Title: Mast cell protease 8 (Mcpt8) in Mus musculus

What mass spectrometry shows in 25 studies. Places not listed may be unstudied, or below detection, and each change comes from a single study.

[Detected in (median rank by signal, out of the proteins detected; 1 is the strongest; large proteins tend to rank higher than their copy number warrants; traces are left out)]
- blood basophils [rank 10 of 3700 (1 study)]
- lineage-negative bone marrow cells [rank 250 of 4000 (1 study)]
- blood myeloid cells [rank 430 of 6000 (1 study)]
- pelvis [rank 850 of 6100 (1 study)]
- femur [rank 870 of 6200 (1 study)]
- forearm bone [rank 900 of 6400 (1 study)]
- calvaria [rank 780 of 4600 (1 study)]
- bone marrow [rank 1000 of 6200 (3 studies, 600 to 3800)]
- splenic red pulp macrophages [rank 1900 of 6400 (1 study)]
- hematopoietic progenitor cells [rank 2200 of 6600 (1 study)]
- mast cells [rank 2500 of 6600 (1 study)]
- spleen [rank 2400 of 6100 (5 studies, 1600 to 4300)]
- preosteoclasts [rank 2900 of 5600 (1 study)]
- lung [rank 4300 of 7900 (1 study)]
- bone marrow inflammatory monocytes [rank 4200 of 6700 (1 study)]
- embryonic fibroblasts [rank 5100 of 8800 (1 study)]
- spinal cord macrophages [rank 5000 of 8400 (1 study)]

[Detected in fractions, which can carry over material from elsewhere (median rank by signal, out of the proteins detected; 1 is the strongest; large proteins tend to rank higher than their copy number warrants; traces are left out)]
- bone marrow c-Kit+ cells, culture medium [rank 260 of 1000 (1 study)]
- bone marrow, membranes [rank 1000 of 8500 (1 study)]
- bone marrow, cytoplasm [rank 1100 of 7300 (1 study)]
- pancreatic cancer cells, culture medium [rank 730 of 2800 (1 study)]

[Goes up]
- splenic follicular B cells from mice, sorted and activated in culture with anti-IgM and IL-4 for 24 h; Myc knockout vs control: 3.1-fold (n=3)
- mouse CD8 T cells activated and expanded in culture for 8 days; SGC-0946 vs DMSO: quantified only in SGC-0946 (n=4)
- cultured primary mouse mast cells; IgE and IL-33 vs untreated: 1.6-fold (n=4)
- cultured primary mouse mast cells; IL-4 and IL-33 vs untreated: 3-fold (n=4)
- back skin of adult mice; imiquimod with vehicle gel vs vehicle gel only: quantified only in IMQ + vehicle (n=6)

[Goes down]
- conditioned medium of cultured pancreatic cancer cells derived from KPCP mouse tumors; BB94 vs DMSO: 2.4-fold (n=3)
- back skin of adult mice; zileuton vs vehicle gel, both with imiquimod: 2.3-fold (n=6)
- back skin of adult mice; cligosiban vs vehicle gel, both with imiquimod: 2.6-fold (n=6)
- back skin of adult mice; anti-IL-17RA antibody vs vehicle gel, both with imiquimod: 1.7-fold (n=6)

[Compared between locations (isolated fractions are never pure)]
- Mus musculus; thymus vs spleen: quantified only in spleen (n=3)